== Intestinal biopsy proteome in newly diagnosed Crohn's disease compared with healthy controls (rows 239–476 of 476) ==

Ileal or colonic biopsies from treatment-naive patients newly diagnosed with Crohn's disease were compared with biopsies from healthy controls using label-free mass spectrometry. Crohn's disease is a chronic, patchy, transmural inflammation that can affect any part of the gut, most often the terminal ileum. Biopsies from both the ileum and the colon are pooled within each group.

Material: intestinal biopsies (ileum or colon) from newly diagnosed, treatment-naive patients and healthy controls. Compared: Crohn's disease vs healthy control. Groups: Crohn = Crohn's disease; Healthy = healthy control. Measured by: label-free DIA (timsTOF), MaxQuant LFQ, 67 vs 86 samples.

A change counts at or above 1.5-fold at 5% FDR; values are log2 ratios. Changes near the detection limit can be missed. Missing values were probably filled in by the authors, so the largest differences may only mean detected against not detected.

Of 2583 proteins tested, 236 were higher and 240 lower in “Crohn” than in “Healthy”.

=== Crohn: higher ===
- Protein transport protein Sec61 subunit beta (SEC61B)  +0.9, 52/67 agree
- Eukaryotic translation initiation factor 4 gamma 1 (EIF4G1)  +0.9, 50/67 agree
- GTPase IMAP family member 4 (GIMAP4)  +0.9, 56/67 agree
- Leucine-rich repeat flightless-interacting protein 1 (LRRFIP1)  +0.9, 48/67 agree
- Transgelin-2 (TAGLN2)  +0.9, 59/67 agree
- Eukaryotic translation initiation factor 3 subunit L (EIF3L)  +0.9, 51/67 agree
- Actin-related protein 2/3 complex subunit 1B (ARPC1B)  +0.9, 54/67 agree
- GDP-L-fucose synthase (GFUS)  +0.9, 50/67 agree
- Transport and Golgi organization protein 1 homolog (MIA3)  +0.9, 55/67 agree
- Protein disulfide-isomerase (P4HB)  +0.9, 57/67 agree
- Arfaptin-1 (ARFIP1)  +0.9, 50/67 agree
- Glutaredoxin-1 (GLRX)  +0.9, 57/67 agree
- Kininogen-1 (KNG1)  +0.9, 53/67 agree
- Ubiquitin carboxyl-terminal hydrolase isozyme L5 (UCHL5)  +0.9, 49/67 agree
- Ceruloplasmin (CP)  +0.9, 59/67 agree
- Small COPII coat GTPase SAR1A (SAR1A)  +0.9, 48/67 agree
- Tumor necrosis factor alpha-induced protein 2 (TNFAIP2)  +0.9, 57/67 agree
- Caspase-1 (CASP1)  +0.9, 54/67 agree
- Flavin-containing monooxygenase 1 (FMO1)  +0.9, 53/67 agree
- Complement component C8 gamma chain (C8G)  +0.9, 49/67 agree
- Plastin-2 (LCP1)  +0.8, 56/67 agree
- Thioredoxin domain-containing protein 5 (TXNDC5)  +0.8, 60/67 agree
- Stathmin (STMN1)  +0.8, 50/67 agree
- ATPase GET3 (GET3)  +0.8, 47/67 agree
- Moesin (MSN)  +0.8, 54/67 agree
- Vigilin (HDLBP)  +0.8, 59/67 agree
- BH3-interacting domain death agonist (BID)  +0.8, 51/67 agree
- Ubiquitin carboxyl-terminal hydrolase 15 (USP15)  +0.8, 50/67 agree
- Coronin-1A (CORO1A)  +0.8, 55/67 agree
- Spermidine synthase (SRM)  +0.8, 49/67 agree
- Kinesin-1 heavy chain (KIF5B)  +0.8, 48/67 agree
- Syntaxin-binding protein 2 (STXBP2)  +0.8, 62/67 agree
- Tyrosine-protein kinase Fes/Fps (FES)  +0.8, 56/67 agree
- Pre-mRNA-splicing factor SPF27 (BCAS2)  +0.8, 53/67 agree
- Stress-induced-phosphoprotein 1 (STIP1)  +0.8, 52/67 agree
- Transitional endoplasmic reticulum ATPase (VCP)  +0.8, 62/67 agree
- Cell adhesion molecule CEACAM5 (CEACAM5)  +0.8, 53/67 agree
- Mucosal addressin cell adhesion molecule 1 (MADCAM1)  +0.8, 53/67 agree
- Phosphoglycerate mutase 1 (PGAM1)  +0.8, 52/67 agree
- Small ribosomal subunit protein eS25 (RPS25)  +0.8, 51/67 agree
- Phospholysine phosphohistidine inorganic pyrophosphate phosphatase (LHPP)  +0.8, 49/67 agree
- Elongation factor 1-delta (EEF1D)  +0.8, 57/67 agree
- Synaptotagmin-like protein 1 (SYTL1)  +0.8, 51/67 agree
- Torsin-1A-interacting protein 1 (TOR1AIP1)  +0.8, 48/67 agree
- Dynactin subunit 2 (DCTN2)  +0.8, 52/67 agree
- Serotransferrin (TF)  +0.8, 53/67 agree
- DAZ-associated protein 1 (DAZAP1)  +0.8, 47/67 agree
- Large ribosomal subunit protein uL5 (RPL11)  +0.8, 57/67 agree
- CUGBP Elav-like family member 2 (CELF2)  +0.8, 48/67 agree
- Immunoglobulin kappa constant (IGKC)  +0.8, 52/67 agree
- Procollagen C-endopeptidase enhancer 1 (PCOLCE)  +0.8, 50/67 agree
- HLA class I histocompatibility antigen, B alpha chain (HLA-B)  +0.8, 52/67 agree
- Rab GTPase-binding effector protein 1 (RABEP1)  +0.8, 56/67 agree
- Intercellular adhesion molecule 1 (ICAM1)  +0.7, 57/67 agree
- Vimentin (VIM)  +0.7, 59/67 agree
- NSFL1 cofactor p47 (NSFL1C)  +0.7, 50/67 agree
- Regulator of G-protein signaling 19 (RGS19)  +0.7, 53/67 agree
- Golgi SNAP receptor complex member 1 (GOSR1)  +0.7, 56/67 agree
- Signal-induced proliferation-associated protein 1 (SIPA1)  +0.7, 57/67 agree
- Ubiquitin carboxyl-terminal hydrolase 39 (USP39)  +0.7, 51/67 agree
- Histone H3.2 (H3C15)  +0.7, 52/67 agree
- Small nuclear ribonucleoprotein-associated protein N (SNRPN)  +0.7, 50/67 agree
- L-lactate dehydrogenase A chain (LDHA)  +0.7, 53/67 agree
- Ribonucleoprotein PTB-binding 1 (RAVER1)  +0.7, 49/67 agree
- Small nuclear ribonucleoprotein Sm D3 (SNRPD3)  +0.7, 57/67 agree
- Transmembrane emp24 domain-containing protein 7 (TMED7)  +0.7, 53/67 agree
- Small ribosomal subunit protein uS11 (RPS14)  +0.7, 59/67 agree
- 26S proteasome non-ATPase regulatory subunit 4 (PSMD4)  +0.7, 56/67 agree
- Caldesmon (CALD1)  +0.7, 55/67 agree
- Peroxiredoxin-4 (PRDX4)  +0.7, 58/67 agree
- GTP-binding protein 4 (GTPBP4)  +0.7, 48/67 agree
- Cysteine--tRNA ligase, cytoplasmic (CARS1)  +0.7, 49/67 agree
- Small ribosomal subunit protein eS17 (RPS17)  +0.7, 50/67 agree
- UDP-N-acetylglucosamine--peptide N-acetylglucosaminyltransferase 110 kDa subunit (OGT)  +0.7, 50/67 agree
- Endoplasmin (HSP90B1)  +0.7, 55/67 agree
- Piezo-type mechanosensitive ion channel component 1 (PIEZO1)  +0.7, 56/67 agree
- Proteasome subunit alpha type-7 (PSMA7)  +0.7, 55/67 agree
- Fermitin family homolog 3 (FERMT3)  +0.7, 55/67 agree
- N-acetyl-D-glucosamine kinase (NAGK)  +0.7, 54/67 agree
- Transaldolase (TALDO1)  +0.7, 50/67 agree
- Eukaryotic translation initiation factor 4 gamma 3 (EIF4G3)  +0.7, 51/67 agree
- POTE ankyrin domain family member E (POTEE)  +0.7, 51/67 agree
- Protein phosphatase 1F (PPM1F)  +0.7, 53/67 agree
- Fatty acid synthase (FASN)  +0.7, 51/67 agree
- Large ribosomal subunit protein eL8 (RPL7A)  +0.7, 60/67 agree
- Proteasome subunit beta type-9 (PSMB9)  +0.6, 53/67 agree
- Threonine--tRNA ligase 1, cytoplasmic (TARS1)  +0.6, 55/67 agree
- Proteasome subunit beta type-1 (PSMB1)  +0.6, 54/67 agree
- Integrin alpha-L (ITGAL)  +0.6, 47/67 agree
- Actin-related protein 2/3 complex subunit 3 (ARPC3)  +0.6, 52/67 agree
- EH domain-containing protein 1 (EHD1)  +0.6, 47/67 agree
- Alpha-actinin-1 (ACTN1)  +0.6, 57/67 agree
- UDP-N-acetylhexosamine pyrophosphorylase (UAP1)  +0.6, 47/67 agree
- Ena/VASP-like protein (EVL)  +0.6, 56/67 agree
- Thymosin beta-4 (TMSB4X)  +0.6, 54/67 agree
- 26S proteasome regulatory subunit 8 (PSMC5)  +0.6, 52/67 agree
- Small ubiquitin-related modifier 1 (SUMO1)  +0.6, 47/67 agree
- Superoxide dismutase [Mn], mitochondrial (SOD2)  +0.6, 48/67 agree
- Serine/arginine-rich splicing factor 1 (SRSF1)  +0.6, 51/67 agree
- Rho GTPase-activating protein 4 (ARHGAP4)  +0.6, 56/67 agree
- Intercellular adhesion molecule 3 (ICAM3)  +0.6, 49/67 agree
- ATP-binding cassette sub-family F member 1 (ABCF1)  +0.6, 48/67 agree
- Protein transport protein Sec16A (SEC16A)  +0.6, 50/67 agree
- Tubulin beta-3 chain (TUBB3)  +0.6, 54/67 agree
- Leucine-rich repeat-containing protein 59 (LRRC59)  +0.6, 54/67 agree
- Protein S100-A6 (S100A6)  +0.6, 50/67 agree
- Paraspeckle component 1 (PSPC1)  +0.6, 49/67 agree
- Hypoxia up-regulated protein 1 (HYOU1)  +0.6, 53/67 agree
- Leukocyte elastase inhibitor (SERPINB1)  +0.6, 54/67 agree
- Adapter SH3BGRL (SH3BGRL)  +0.6, 51/67 agree
- Eukaryotic translation initiation factor 5 (EIF5)  +0.6, 55/67 agree
- Annexin A3 (ANXA3)  +0.6, 53/67 agree
- Vesicle-associated membrane protein 3 (VAMP3)  +0.6, 56/67 agree
- Engulfment and cell motility protein 2 (ELMO2)  +0.6, 50/67 agree
- Heterogeneous nuclear ribonucleoprotein U-like protein 1 (HNRNPUL1)  +0.6, 51/67 agree
- Eukaryotic translation initiation factor 3 subunit C (EIF3C)  +0.6, 51/67 agree
- Cytosolic non-specific dipeptidase (CNDP2)  +0.6, 52/67 agree

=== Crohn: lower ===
- Epidermal growth factor receptor kinase substrate 8 (EPS8)  -0.9, 53/67 agree
- Saccharopine dehydrogenase-like oxidoreductase (SCCPDH)  -0.9, 47/67 agree
- ATP synthase peripheral stalk subunit d, mitochondrial (ATP5PD)  -0.9, 58/67 agree
- Choline transporter-like protein 1 (SLC44A1)  -0.9, 50/67 agree
- NADH dehydrogenase [ubiquinone] 1 beta subcomplex subunit 4 (NDUFB4)  -0.9, 52/67 agree
- LLGL scribble cell polarity complex component 2 (LLGL2)  -0.9, 49/67 agree
- Probable proline--tRNA ligase, mitochondrial (PARS2)  -0.9, 55/67 agree
- Protein SEC13 homolog (SEC13)  -0.9, 49/67 agree
- Mitochondrial dicarboxylate carrier (SLC25A10)  -0.9, 51/67 agree
- Carboxypeptidase E (CPE)  -0.9, 51/67 agree
- Unconventional myosin-VI (MYO6)  -0.9, 47/67 agree
- Dehydrogenase/reductase SDR family member 1 (DHRS1)  -0.9, 51/67 agree
- Integrin alpha-1 (ITGA1)  -0.9, 54/67 agree
- (3R)-3-hydroxyacyl-CoA dehydrogenase (HSD17B8)  -0.9, 57/67 agree
- Pleckstrin homology domain-containing family A member 7 (PLEKHA7)  -0.9, 48/67 agree
- ADP/ATP translocase 2 (SLC25A5)  -0.9, 52/67 agree
- NADH dehydrogenase [ubiquinone] flavoprotein 1, mitochondrial (NDUFV1)  -0.9, 55/67 agree
- Trifunctional enzyme subunit beta, mitochondrial (HADHB)  -0.9, 54/67 agree
- NAD(P)H oxidoreductase RTN4IP1, mitochondrial (RTN4IP1)  -0.9, 47/67 agree
- Propionyl-CoA carboxylase beta chain, mitochondrial (PCCB)  -0.9, 51/67 agree
- Branched-chain-amino-acid aminotransferase, mitochondrial (BCAT2)  -0.9, 59/67 agree
- Cubilin (CUBN)  -0.9, 49/67 agree
- Serine/threonine-protein kinase mTOR (MTOR)  -0.9, 47/67 agree
- Sterol carrier protein 2 (SCP2)  -0.9, 51/67 agree
- Fructosamine-3-kinase (FN3K)  -0.9, 58/67 agree
- Carnitine O-palmitoyltransferase 1, liver isoform (CPT1A)  -0.9, 58/67 agree
- Aldehyde dehydrogenase X, mitochondrial (ALDH1B1)  -0.9, 55/67 agree
- Ras-related protein Rab-5B (RAB5B)  -0.9, 54/67 agree
- Kunitz-type protease inhibitor 1 (SPINT1)  -0.9, 51/67 agree
- Fatty acid-binding protein, liver (FABP1)  -0.9, 50/67 agree
- ADP/ATP translocase 3 (SLC25A6)  -0.9, 52/67 agree
- Pro-glucagon (GCG)  -0.9, 49/67 agree
- Aconitate hydratase, mitochondrial (ACO2)  -0.9, 54/67 agree
- Isochorismatase domain-containing protein 2 (ISOC2)  -0.9, 47/67 agree
- ATP-binding cassette sub-family C member 3 (ABCC3)  -0.9, 53/67 agree
- Triacylglycerol hydrolase DDHD2 (DDHD2)  -0.9, 49/67 agree
- Ankyrin-3 (ANK3)  -0.9, 50/67 agree
- Cadherin-17 (CDH17)  -0.8, 56/67 agree
- Large ribosomal subunit protein mL50 (MRPL50)  -0.8, 48/67 agree
- Propionyl-CoA carboxylase alpha chain, mitochondrial (PCCA)  -0.8, 56/67 agree
- Neural cell adhesion molecule L1 (L1CAM)  -0.8, 54/67 agree
- Polypeptide N-acetylgalactosaminyltransferase 12 (GALNT12)  -0.8, 47/67 agree
- Hsc70-interacting protein (ST13)  -0.8, 47/67 agree
- Inner nuclear membrane protein Man1 (LEMD3)  -0.8, 52/67 agree
- Adenylate kinase 2, mitochondrial (AK2)  -0.8, 49/67 agree
- APOBEC1 complementation factor (A1CF)  -0.8, 48/67 agree
- Ankyrin repeat and SAM domain-containing protein 4B (ANKS4B)  -0.8, 51/67 agree
- Cytochrome c oxidase subunit 5A, mitochondrial (COX5A)  -0.8, 56/67 agree
- NADH-ubiquinone oxidoreductase 75 kDa subunit, mitochondrial (NDUFS1)  -0.8, 54/67 agree
- Mitochondrial potassium channel ATP-binding subunit (ABCB8)  -0.8, 56/67 agree
- Aldehyde dehydrogenase family 3 member A2 (ALDH3A2)  -0.8, 51/67 agree
- Caspase-6 (CASP6)  -0.8, 52/67 agree
- NADH dehydrogenase [ubiquinone] iron-sulfur protein 2, mitochondrial (NDUFS2)  -0.8, 53/67 agree
- NADPH--cytochrome P450 reductase (POR)  -0.8, 55/67 agree
- ATP synthase F(0) complex subunit f, mitochondrial (ATP5MF)  -0.8, 51/67 agree
- Aldo-keto reductase family 7 member A3 (AKR7A3)  -0.8, 49/67 agree
- Casein kinase I isoform alpha (CSNK1A1)  -0.8, 51/67 agree
- Methanethiol oxidase (SELENBP1)  -0.8, 52/67 agree
- Methionine--tRNA ligase, mitochondrial (MARS2)  -0.8, 59/67 agree
- Aspartate--tRNA ligase, mitochondrial (DARS2)  -0.8, 60/67 agree
- DNA polymerase subunit gamma-1 (POLG)  -0.8, 50/67 agree
- Laminin subunit alpha-3 (LAMA3)  -0.8, 53/67 agree
- Dimethyladenosine transferase 1, mitochondrial (TFB1M)  -0.8, 49/67 agree
- 3-ketoacyl-CoA thiolase, mitochondrial (ACAA2)  -0.8, 52/67 agree
- Vinexin (SORBS3)  -0.8, 49/67 agree
- Elongation factor G, mitochondrial (GFM1)  -0.8, 61/67 agree
- Succinate--CoA ligase [ADP/GDP-forming] subunit alpha, mitochondrial (SUCLG1)  -0.8, 48/67 agree
- Pyruvate dehydrogenase E1 component subunit beta, mitochondrial (PDHB)  -0.8, 51/67 agree
- ATP-dependent (S)-NAD(P)H-hydrate dehydratase (NAXD)  -0.8, 51/67 agree
- Dehydrogenase/reductase SDR family member 6 (BDH2)  -0.8, 49/67 agree
- Prostaglandin reductase 1 (PTGR1)  -0.7, 49/67 agree
- Succinate--CoA ligase [GDP-forming] subunit beta, mitochondrial (SUCLG2)  -0.7, 50/67 agree
- Methylmalonate-semialdehyde/malonate-semialdehyde dehydrogenase [acylating], mitochondrial (ALDH6A1)  -0.7, 52/67 agree
- Intermembrane lipid transfer protein VPS13A (VPS13A)  -0.7, 47/67 agree
- Alkyldihydroxyacetonephosphate synthase, peroxisomal (AGPS)  -0.7, 50/67 agree
- Sulfide:quinone oxidoreductase, mitochondrial (SQOR)  -0.7, 52/67 agree
- Protein CREG1 (CREG1)  -0.7, 56/67 agree
- Serine/threonine-protein phosphatase PGAM5, mitochondrial (PGAM5)  -0.7, 50/67 agree
- Anoctamin-9 (ANO9)  -0.7, 48/67 agree
- Midasin (MDN1)  -0.7, 51/67 agree
- Methylmalonyl-CoA mutase, mitochondrial (MMUT)  -0.7, 55/67 agree
- Acyl-CoA dehydrogenase family member 10 (ACAD10)  -0.7, 50/67 agree
- 2-oxoisovalerate dehydrogenase subunit alpha, mitochondrial (BCKDHA)  -0.7, 54/67 agree
- EH domain-containing protein 2 (EHD2)  -0.7, 47/67 agree
- Catenin delta-1 (CTNND1)  -0.7, 53/67 agree
- Alanine--tRNA ligase, mitochondrial (AARS2)  -0.7, 51/67 agree
- Small ribosomal subunit protein mS22 (MRPS22)  -0.7, 48/67 agree
- TIP41-like protein (TIPRL)  -0.7, 47/67 agree
- Cytochrome c (CYCS)  -0.7, 51/67 agree
- Carbonic anhydrase 12 (CA12)  -0.7, 48/67 agree
- CDGSH iron-sulfur domain-containing protein 1 (CISD1)  -0.7, 51/67 agree
- Collagen alpha-5(VI) chain (COL6A5)  -0.7, 49/67 agree
- Large ribosomal subunit protein uL18m (MRPL18)  -0.7, 55/67 agree
- Thioredoxin-dependent peroxide reductase, mitochondrial (PRDX3)  -0.7, 50/67 agree
- Integrin alpha-E (ITGAE)  -0.7, 48/67 agree
- Mitofusin-2 (MFN2)  -0.7, 54/67 agree
- Beta-hexosaminidase subunit beta (HEXB)  -0.7, 48/67 agree
- Tyrosine--tRNA ligase, mitochondrial (YARS2)  -0.7, 53/67 agree
- Anterior gradient protein 3 (AGR3)  -0.7, 48/67 agree
- Tubulointerstitial nephritis antigen-like (TINAGL1)  -0.7, 49/67 agree
- Tubulin polymerization-promoting protein family member 3 (TPPP3)  -0.7, 51/67 agree
- Large ribosomal subunit protein uL4m (MRPL4)  -0.7, 53/67 agree
- Cytochrome b-c1 complex subunit 2, mitochondrial (UQCRC2)  -0.7, 51/67 agree
- Kelch repeat and BTB domain-containing protein 11 (KBTBD11)  -0.7, 48/67 agree
- NADH dehydrogenase [ubiquinone] flavoprotein 2, mitochondrial (NDUFV2)  -0.7, 55/67 agree
- Proteasome subunit beta type-6 (PSMB6)  -0.6, 52/67 agree
- Taperin (TPRN)  -0.6, 49/67 agree
- Metastasis-associated protein MTA3 (MTA3)  -0.6, 47/67 agree
- Alpha-galactosidase A (GLA)  -0.6, 48/67 agree
- Transformation/transcription domain-associated protein (TRRAP)  -0.6, 51/67 agree
- CUGBP Elav-like family member 1 (CELF1)  -0.6, 49/67 agree
- MICOS complex subunit MIC60 (IMMT)  -0.6, 54/67 agree
- Galectin-3-binding protein (LGALS3BP)  -0.6, 54/67 agree
- Filamin-B (FLNB)  -0.6, 51/67 agree
- Dihydrolipoyllysine-residue succinyltransferase component of 2-oxoglutarate dehydrogenase complex, mitochondrial (DLST)  -0.6, 53/67 agree
- Acetyl-CoA acetyltransferase, mitochondrial (ACAT1)  -0.6, 51/67 agree
- RNA-binding protein 47 (RBM47)  -0.6, 50/67 agree
- Sulfotransferase 2A1 (SULT2A1)  -0.6, 52/67 agree
- Transmembrane protein 256 (TMEM256)  -0.6, 49/67 agree
- Scaffold protein ILK (ILK)  -0.6, 47/67 agree
- Epidermal growth factor receptor kinase substrate 8-like protein 3 (EPS8L3)  -0.6, 47/67 agree